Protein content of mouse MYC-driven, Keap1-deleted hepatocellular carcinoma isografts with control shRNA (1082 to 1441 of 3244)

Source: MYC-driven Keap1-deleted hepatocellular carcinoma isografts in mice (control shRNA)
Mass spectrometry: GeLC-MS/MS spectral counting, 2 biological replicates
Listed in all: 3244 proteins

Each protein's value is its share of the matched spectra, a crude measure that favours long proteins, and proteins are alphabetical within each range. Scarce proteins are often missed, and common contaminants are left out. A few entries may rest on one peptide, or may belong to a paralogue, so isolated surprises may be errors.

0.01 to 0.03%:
Abca1; Abcd3; Abcf1; Abcf2; Abhd12; Acad10; Acan; Ace; Acot9; Acp1; Acsl4; Acsm1; Acy1; Adrm1; Afg3l2; Ahcyl1; Aimp2; Ak4; Aldh16a1; Ap1m1; Ap3b1; Apob; Apoh; Apool; Arf6; Arhgef1; Arl1; Arl8b.
Asns; Atp13a1; Atp1b1; Atp2b1; Atp6v1c1; Atp6v1e1; Atp6v1g1; Atp6v1h; Bcap31; Bclaf1; Bgn; Blmh; Blvra; Bzw2; Calu; Cars1; Casp3; Ccar2; Ccdc47; Cd109; Cd14; Cd2ap; Ces2c; Cgn; Cgnl1; Chordc1; Cisd1; Cisd2.
Clptm1; Clu; Cmbl; CN159_MOUSE (UPF0317 protein C14orf159 homolog, mitochondrial); Coasy; Col18a1; Col1a2; Col6a1; Col7a1; Colgalt1; Cops3; Cops5; Cops6; Copz1; Coro1b; Cox5a; Cpne3; Cpsf1; Crabp2; Cryz; Ctsh; Cul1; Cul4b; Cyp51a1; Dazap1; Dbt; Dcps; Dctn2.
Ddah1; Ddrgk1; Ddx46; Ddx6; Dek; Des; Diaph1; Dkc1; Dnajc3; Drg1; Dst; Dync1i2; Dynll2; Ech1; Echdc2; Eef1e1; Egfr; Ehd2; Eif1ax; Eif2a; Eif3j1; Eif3k; Eif4b; Eif5b; Eloc; Emc1; Emc4; Emd.
Eml4; Epb41l2; Esyt2; Ewsr1; F11r; F2; Fbln1; Fermt2; Fkbp11; Fkbp3; G3bp2; Gaa; Gamt; Gda; Gfus; Ggt1; Glb1; Gmfb; Gnas; Gne; Gnpnat1; Golga2; Gps1; Gpt; Gpx3; Gpx4; Grb2; Grpel1.
Gstz1; H2-D1; H2-K1; Haao; Hagh; Hibadh; Hm13; Hmgcs1; Hmox2; Hnrnpa0; Hnrnpdl; Hnrnpll; Hp1bp3; Hrsp12; Hsd11b1; Htatip2; Iah1; Icam1; Ifitm3; Ighg2b; Igkc; Ilf2; Itgam; Itpa; Khdrbs1; Khk; Kpna3; Kpna4.
Lactb2; Lama4; Lbr; Lman1; Lrrc47; Lsm4; Ltf; Luc7l; Lum; Lypla2; Lyz2; Man2b1; Maoa; Map1b; Map2k1; Map4; Mat2b; Matr3; Mbnl2; Mcpt2; Memo1; Metap1; Mri1; Msra; Myg1; Myl12b; Mylk; Myo1c.
Nadk2; Naga; Nasp; Naxd; Ndufa10; Ndufa5; Ndufa6; Ndufb10; Ndufb4; Ndufs3; Ndufs7; Ndufs8; Ndufv2; Ngp; Nherf1; Nid1; Nif3l1; Nipsnap1; Nit1; Nit2; Nmt1; Npc2; Npl; Nrdc; Nsdhl; Nt5c; Nudt21; Nup133.
Nup155; Nup98; Opa1; Ostf1; Oxct1; P3h1; Pacsin2; Pafah1b2; Pak2; Palld; Parp1; Pcca; Pdlim5; Pds5b; Pecr; Pgm3; Pgp; Pgrmc2; Phf5a; Pin1; Plaa; Pls1; Pmm2; Ppa2; Ppif; Ppil1; Ppm1g; Ppp1r7.
Ppp2r2a; Ppt1; Prkar1a; Prkar2a; Prosc; Prpsap1; Prune; Psmd4; Psmd8; Psmd9; Ptpa; Ptpn6; Pycr2; Q91V76 (Ester hydrolase C11orf54 homolog); Qdpr; Rab18; Rab31; Rab5a; Rad50; Rai14; Ralb; Rbm25; Rbm39; Rbp4; Rcc1; Rcn3; Rexo2; Rock2.
Rpl19; Rps23; Rrm1; Rrp12; Rsu1; S100a10; Sacm1l; Scfd1; Sdhc; Sec11a; Sec13; Sec23ip; Sec61a1; Sephs1; Serpina3g; Serpina3n; Serpinf1; Sf3b6; Sgpl1; Sgta; Skiv2l2; Skp1; Smarca5; Smarcc1; Smarcc2; Smc2; Smc4; Smpdl3b.
Snap23; Snx1; Snx3; Sod2; Spon1; Srp68; Srprb; Srsf7; Ssbp1; Stab1; Stat1; Stk24; Supt16h; Surf4; Syne2; Tcerg1; Tgfbi; Tgm2; Thrap3; Timm13; Timm50; Tjp1; Tmed2; Tmed9; Tmem43; Tmlhe; Tmod3; Tmx1.
Tnpo3; Tomm34; Tpd52; Tpd52l2; Tpm2; Tpp1; Tpsb2; Tsn; Ttr; Txndc17; Ube2i; Ube2k; Ube2m; Uchl5; Uroc1; Urod; Vamp3; Vapb; Vps13c; Vps25; Vps29; Vps4b; Xpo5; Xrn2.